**Homo sapiens GSPT1 (Eukaryotic peptide chain release factor GTP-binding subunit ERF3A) [P15170] (entries 1 to 242 of 971)**

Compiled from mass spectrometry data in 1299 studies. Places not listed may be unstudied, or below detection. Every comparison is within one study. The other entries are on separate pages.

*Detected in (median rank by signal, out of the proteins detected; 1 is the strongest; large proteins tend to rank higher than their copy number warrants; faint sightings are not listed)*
  cultured breast cell line: #39 of 6900 (1 study)
  HFFF-TERT fibroblasts (Homo sapiens with human cytomegalovirus): #140 of 5800 (1 study)
  urothelial cells (Homo sapiens with BK polyomavirus): #190 of 7500 (1 study)
  mammary epithelial and breast cancer cell lines: #150 of 4300 (1 study)
  urothelial cells: #220 of 7500 (1 study)
  HFFF2 cells (Homo sapiens with Human betaherpesvirus 5): #220 of 6800 (1 study)
  renal proximal tubular epithelial cells (Homo sapiens with BK polyomavirus): #230 of 7500 (1 study)
  1BR3-hTERT cells: #230 of 7400 (1 study)
  fibroblasts (Homo sapiens with human cytomegalovirus): #250 of 6600 (1 study)
  SiHa cells (Homo sapiens with Human papillomavirus type 16): #190 of 3900 (1 study)
  KM12L4a cells: #230 of 5600 (1 study)
  A549-ACE2 cells (Homo sapiens with Severe acute respiratory syndrome-related coronavirus): #250 of 5700 (1 study)
  UT-7 cells: #260 of 5900 (1 study)
  HFFF-TERT fibroblasts (Homo sapiens with Vaccinia virus): #280 of 6900 (2 studies, 190 to 360)
  HFFF-TERT fibroblasts: #280 of 6900 (2 studies, 210 to 340)
  HCCLM3 cells: #260 of 5800 (1 study)
  HaCaT cells (Homo sapiens with Human alphaherpesvirus 1): #260 of 5800 (1 study)
  renal proximal tubular epithelial cells: #310 of 7500 (1 study)
  LM2 cells: #320 of 7400 (1 study)
  T2 cells: #260 of 4700 (1 study)
  OKF6/TERT1 cells: #250 of 4100 (1 study)
  MRC-5 cells (Homo sapiens with Simian adenovirus Y25 with Severe acute respiratory syndrome coronavirus 2): #300 of 5900 (1 study)
  A549 cells (Homo sapiens with Simian adenovirus Y25 with Severe acute respiratory syndrome coronavirus 2): #320 of 6400 (1 study)
  NT2-D1 cells: #280 of 4800 (1 study)
  SET-2 cells: #310 of 5900 (1 study)
  imBMEP-A cells: #240 of 3500 (1 study)
  fibroblasts (Homo sapiens with Murine respirovirus): #340 of 7300 (1 study)
  MCF7 and T47D cells: #350 of 7400 (1 study)
  SW1990 cells: #360 of 7000 (1 study)
  SK-N-SH cells (Homo sapiens with Severe acute respiratory syndrome coronavirus 2): #300 of 4600 (1 study)
  LS1034 cells: #390 of 7900 (1 study)
  KG-1 cells: #350 of 6000 (1 study)
  low-grade serous ovarian carcinoma cell lines: #340 of 5500 (1 study)
  KMS-34 cells: #320 of 4700 (1 study)
  MM6 cells: #370 of 5900 (1 study)
  RKO cells: #350 of 5200 (9 studies, middle half 290 to 530)
  stem cell-derived cerebral organoids: #370 of 5600 (1 study)
  SKOV3-IP1 cells: #390 of 6300 (1 study)
  cultured cancer cells: #460 of 8300 (1 study)
  HFFF2 cells: #410 of 6700 (1 study)
  OCI-Ly1 cells: #450 of 7900 (1 study)
  AsPC-1 cells: #320 of 4000 (3 studies, 270 to 500)
  hTERT RPE-1 cells: #430 of 7100 (3 studies, 400 to 1500)
  SCaBER cells: #380 of 5400 (1 study)
  OCI-AML5 cells: #400 of 5900 (1 study)
  hematopoietic stem cells: #300 of 3500 (1 study)
  MD55A3 cells: #460 of 7700 (1 study)
  MRC-5 cells: #360 of 4700 (2 studies, 320 to 400)
  NALM-6 cells: #480 of 8100 (1 study)
  SD-1 cells: #400 of 5700 (1 study)
  OV81.2 cells: #450 of 7200 (1 study)
  SKM-1 cells: #410 of 6000 (1 study)
  A549-hACE2 cells (Homo sapiens with Severe acute respiratory syndrome coronavirus 2): #440 of 6700 (1 study)
  ME-1 cells: #410 of 5800 (1 study)
  HEL92.1.7 cells: #420 of 5800 (1 study)
  HUVEC-CS cells: #420 of 5900 (1 study)
  JeKo-1 cells: #410 of 5500 (1 study)
  lymphoma cell lines: #520 of 9100 (1 study)
  H1792 cells: #300 of 2900 (1 study)
  bladder cancer cell lines: #380 of 4900 (1 study)
  Flp-In 293 cells: #480 of 7700 (1 study)
  HFFF-TERT fibroblasts (Homo sapiens with Human betaherpesvirus 5): #460 of 7000 (2 studies, 200 to 720)
  neuroblastoma cells: #290 of 2700 (2 studies)
  A549-hACE2 cells: #450 of 6700 (1 study)
  AC16 cells (Homo sapiens with Severe acute respiratory syndrome coronavirus 2): #370 of 4400 (1 study)
  cultured adipocytes: #440 of 6000 (1 study)
  Ramos cells: #390 of 4500 (5 studies, 270 to 670)
  SCC13 cells: #380 of 4400 (1 study)
  WM239A cells: #500 of 7200 (1 study)
  kidney tubular epithelial cells: #560 of 9200 (1 study)
  BJ-5ta cells: #470 of 6400 (1 study)
  SIG-M5 cells: #450 of 5800 (1 study)
  H9 embryonic stem cells: #400 of 4600 (1 study)
  Panc-1 cells: #450 of 5900 (7 studies, 290 to 870)
  KG-1a cells: #460 of 6000 (1 study)
  BT-549 cells: #460 of 5900 (4 studies, 380 to 1000)
  PLB-985 cells: #460 of 5900 (1 study)
  NCI-H1975 cells: #330 of 3000 (1 study)
  SU-DIPGXIII cells: #310 of 2600 (1 study)
  RD cells (Homo sapiens with Enterovirus A71): #310 of 2600 (1 study)
  PL-21 cells: #460 of 5700 (1 study)
  1321N1 cells: #630 of 11000 (1 study)
  OCI-AML2 cells: #470 of 6100 (1 study)
  dental pulp stem cells: #400 of 4400 (1 study)
  HL-60 cells: #450 of 5400 (5 studies, 280 to 960)
  dermal microvascular endothelial cells: #500 of 6700 (2 studies, 360 to 650)
  HLE-B3 cells: #420 of 4600 (1 study)
  Mono-Mac-6 cells: #480 of 6000 (1 study)
  UPMM3 cells: #360 of 3200 (1 study)
  HEK293A cells: #420 of 4400 (1 study)
  endothelial cells: #420 of 4300 (1 study)
  SK-N-BE(2) cells: #520 of 6600 (2 studies, 490 to 540)
  HK-2 cells (Homo sapiens with Severe acute respiratory syndrome coronavirus 2): #420 of 4300 (1 study)
  LNCaP AI cells: #520 of 6700 (1 study)
  MM.1S cells: #490 of 5900 (7 studies, 350 to 760)
  adipose-derived stem cells: #360 of 3100 (1 study)
  TEX cells: #530 of 6800 (1 study)
  A673 cells: #500 of 5900 (2 studies, 250 to 740)
  bronchial epithelial cells (Homo sapiens with Severe acute respiratory syndrome-related coronavirus): #480 of 5400 (1 study)
  MDA-MB-415 cells: #420 of 4000 (1 study)
  EOL-1 cells: #500 of 5900 (1 study)
  OE33 cells: #440 of 4600 (2 studies, 320 to 570)
  cancer cell lines: #550 of 6900 (2 studies, 460 to 640)
  OECM-1 cells: #540 of 6700 (1 study)
  KM12SM cells: #540 of 6700 (1 study)
  K029A cells: #540 of 6600 (1 study)
  HMy2.C1R cells: #590 of 7700 (1 study)
  embryoid bodies: #580 of 7200 (1 study)
  A431/CCKBR cells: #400 of 3500 (1 study)
  HAP1 cells: #570 of 7000 (7 studies, 290 to 1500)
  A-498 cells: #590 of 7400 (1 study)
  valve interstitial cells: #600 of 7600 (1 study)
  bone marrow reticulocytes: #290 of 1700 (1 study)
  A549 cells (Homo sapiens with Influenza B virus): #510 of 5300 (1 study)
  MEL202 R625G-DEG cells: #620 of 7900 (1 study)
  tumor: #550 of 6200 (1 study)
  RPMI-8226 cells: #490 of 4900 (3 studies, 290 to 740)
  vertebral bone marrow: #190 of 760 (1 study)
  A375 cells: #520 of 5600 (14 studies, middle half 330 to 910)
  iPSC-derived myoblasts: #530 of 5700 (1 study)
  tumor pericytes: #520 of 5600 (1 study)
  ovarian clear cell carcinoma cells: #550 of 6100 (1 study)
  LUHMES cells: #480 of 4700 (2 studies, 280 to 690)
  mature monocyte-derived dendritic cells: #440 of 3800 (1 study)
  SUP-T1 cells: #400 of 3100 (1 study)
  BJ fibroblasts: #350 of 2500 (1 study)
  organotypic epidermis: #580 of 6700 (1 study)
  bronchial epithelial cells (Homo sapiens with Severe acute respiratory syndrome coronavirus 2): #520 of 5400 (1 study)
  A549 cells (Homo sapiens with Influenza A virus): #600 of 7100 (4 studies, 390 to 1200)
  A549 cells: #560 of 6200 (31 studies, middle half 350 to 730)
  KM12C cells: #590 of 6800 (1 study)
  Calu-3 cells (Homo sapiens with Severe acute respiratory syndrome coronavirus 2): #620 of 7400 (4 studies, 200 to 920)
  MIA PaCa-2 cells: #520 of 5200 (12 studies, middle half 460 to 960)
  RS4;11 cells: #550 of 5800 (1 study)
  SK-N-BE(2) cells (Homo sapiens with Human alphaherpesvirus 3): #540 of 5600 (1 study)
  UPMD2 cells: #410 of 3200 (1 study)
  bone marrow plasma cells: #510 of 4900 (2 studies, 320 to 700)
  JJN-3 cells: #670 of 8400 (1 study)
  CCRF-CEM cells: #440 of 3600 (1 study)
  SW480 cells: #600 of 6700 (8 studies, middle half 450 to 1100)
  A549 cells (Homo sapiens with Severe acute respiratory syndrome coronavirus 2): #470 of 4100 (4 studies, 190 to 770)
  Panc 10.05 cells: #550 of 5500 (1 study)
  92-1 cells: #400 of 2900 (1 study)
  luminal progenitor cells: #570 of 5800 (1 study)
  T-REx-293 cells: #540 of 5200 (1 study)
  ALL-SIL cells: #430 of 3300 (1 study)
  naive pluripotent stem cells: #490 of 4300 (1 study)
  BT-474 cells: #570 of 5800 (4 studies, 220 to 860)
  NCI-H838 cells: #420 of 3100 (1 study)
  MDA-MB-468 cells: #590 of 6200 (4 studies, 500 to 1000)
  RPE1 cells: #470 of 3800 (4 studies, 270 to 780)
  LP-1 cells: #690 of 8100 (1 study)
  osteosarcoma cells: #640 of 7100 (1 study)
  SUIT-2 cells: #380 of 2500 (1 study)
  CD34+ hematopoietic stem/progenitor cells: #640 of 7000 (1 study)
  patient-derived tumoroids: #630 of 6600 (1 study)
  HepG2 cells: #590 of 5800 (21 studies, middle half 430 to 780)
  P12-ICHIKAWA cells: #450 of 3300 (1 study)
  sensorimotor cortex: #440 of 3200 (1 study)
  HSB-2 cells: #450 of 3300 (1 study)
  monocyte-derived mature dendritic cells (Homo sapiens with Human alphaherpesvirus 1): #490 of 3900 (1 study)
  NCI-H1568 cells: #660 of 7200 (1 study)
  NCI-H1650 cells: #450 of 3300 (1 study)
  HPNE cells: #550 of 4900 (1 study)
  KARPAS-45 cells: #450 of 3400 (1 study)
  ML-2 cells: #600 of 5800 (1 study)
  middle temporal gyrus: #450 of 3200 (1 study)
  MOLT-16 cells: #460 of 3400 (1 study)
  monocyte-derived mature dendritic cells (Homo sapiens with Human alphaherpesvirus 2): #490 of 3900 (1 study)
  Ewing sarcoma cells: #680 of 7300 (1 study)
  hESC-derived organoids: #670 of 7200 (1 study)
  mature monocyte-derived dendritic cells (Homo sapiens with human herpesvirus 1): #490 of 3800 (1 study)
  iPSC-derived cardiac cells: #660 of 6800 (1 study)
  induced pluripotent stem cells: #660 of 7000 (18 studies, middle half 440 to 990)
  RC-K8 cells: #700 of 7800 (1 study)
  SNU-423 cells: #650 of 6600 (1 study)
  OPM-2 cells: #720 of 8100 (1 study)
  iPSC-derived astrocytes (Homo sapiens with JC polyomavirus): #700 of 7600 (1 study)
  mature monocyte-derived dendritic cells (Homo sapiens with human herpesvirus 2): #500 of 3800 (1 study)
  HPB-ALL cells: #460 of 3200 (1 study)
  SW620 cells: #570 of 5000 (6 studies, 300 to 800)
  UPMM2 cells: #440 of 3000 (1 study)
  SF188 cells: #420 of 2800 (1 study)
  fibroblasts: #660 of 6800 (5 studies, 260 to 1100)
  DAOY cells: #620 of 5900 (2 studies, 580 to 660)
  BT-20 cells: #630 of 6000 (2 studies, 540 to 720)
  Jurkat cells: #610 of 5600 (17 studies, middle half 440 to 860)
  HEK293 cells: #590 of 5300 (48 studies, middle half 460 to 860)
  SGBS preadipocytes: #420 of 2600 (1 study)
  PEER cells: #480 of 3400 (1 study)
  T47D cells: #540 of 4300 (8 studies, middle half 380 to 640)
  A549 cells (Homo sapiens with Human adenovirus C serotype 5): #620 of 5600 (1 study)
  mesenchymal stem cells: #650 of 6300 (3 studies, 420 to 710)
  iPSC-derived dopaminergic neurons: #770 of 8800 (1 study)
  LM3 cells: #600 of 5300 (1 study)
  A549-ACE2 cells (Homo sapiens with Severe acute respiratory syndrome coronavirus 2): #650 of 6000 (2 studies, 250 to 1000)
  HEK293T cells: #610 of 5300 (43 studies, middle half 420 to 960)
  NCI-H929 cells: #770 of 8500 (1 study)
  U937 cells: #640 of 5800 (5 studies, 380 to 1000)
  NLF cells: #500 of 3600 (1 study)
  IMR-90 cells: #720 of 7500 (1 study)
  pleura: #630 of 5500 (1 study)
  K562 cells: #650 of 5900 (23 studies, middle half 490 to 770)
  OVCAR-8 cells: #660 of 6000 (3 studies, 540 to 910)
  N/TERT keratinocytes: #580 of 4700 (1 study)
  liver sinusoidal endothelial cells: #700 of 6800 (1 study)
  BE(2)-C cells: #630 of 5400 (2 studies, 440 to 820)
  LN-18 cells: #410 of 2300 (1 study)
  SW480 and SW620 cells: #520 of 3700 (1 study)
  gastric cancer cell lines: #750 of 7500 (1 study)
  Hs 766T cells: #450 of 2700 (1 study)
  MCF7 cells: #570 of 4200 (35 studies, middle half 440 to 800)
  SK-BR-3 cells: #650 of 5600 (3 studies, 460 to 1200)
  low-grade serous ovarian cancer cells: #510 of 3400 (1 study)
  A1847 cells: #580 of 4400 (1 study)
  SUM159PT cells: #660 of 5600 (5 studies, 310 to 1400)
  HFF-1 cells (Homo sapiens with Monkeypox virus): #480 of 3000 (1 study)
  osteoblasts: #740 of 7100 (1 study)
  SH-SY5Y cells: #740 of 7100 (16 studies, middle half 580 to 1000)
  Huh1 cells: #670 of 5900 (2 studies, 540 to 810)
  internal thoracic artery endothelial cells: #480 of 3000 (1 study)
  differentiated neural progenitor cells: #680 of 5900 (1 study)
  VL-17A cells: #690 of 6100 (1 study)
  LNCaP cells: #640 of 5100 (6 studies, 300 to 1100)
  HFF-1 cells (Homo sapiens with Human betaherpesvirus 5): #630 of 5100 (1 study)
  iPSC-derived cardioids: #600 of 4600 (1 study)
  bone marrow mesenchymal progenitor cells: #520 of 3500 (1 study)
  Merkel cell carcinoma xenograft tumor (Homo sapiens with Mus musculus): #920 of 11000 (1 study)
  HBEC3-KT cells: #610 of 4600 (1 study)
  GAMG cells: #750 of 7000 (2 studies, 660 to 840)
  monocyte-derived mature dendritic cells: #560 of 3900 (1 study)
  PANC-1 and stellate cell co-culture: #420 of 2200 (1 study)
  Hep3B2.1-7 cells: #730 of 6600 (1 study)
  trophectoderm-like cells: #840 of 8600 (1 study)
  HPAF-II cells: #560 of 3800 (2 studies, 520 to 600)
  SK-MEL-2 cells: #740 of 6600 (1 study)
  KBM-7 cells: #790 of 7500 (1 study)
  GP2d cells: #720 of 6200 (1 study)
  EA.hy926 cells: #820 of 7900 (2 studies)
  SEM cells: #830 of 8100 (1 study)
  pancreatic cancer cell lines: #550 of 3500 (1 study)
  RD cells: #810 of 7700 (2 studies, 770 to 860)